**Arabidopsis thaliana ELKS/Rab6-interacting/CAST family protein (At1g03290)**

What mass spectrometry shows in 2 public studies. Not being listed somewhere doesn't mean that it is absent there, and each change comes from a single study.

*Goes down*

- Arabidopsis thaliana plants; carbon starvation vs control with carbon, in atg7 knockout: 1.7-fold (n=4)

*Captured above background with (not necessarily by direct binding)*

- streptavidin pull-downs from roots of Arabidopsis thaliana seedlings fed biotin; CASP1-TurboID vs cytosolic TurboID: quantified only in CASP1-TurboID (n=3)
- streptavidin pull-downs from roots of Arabidopsis thaliana seedlings fed biotin; CASP1-TurboID vs plasma membrane TurboID (SYP122): quantified only in CASP1-TurboID (n=3)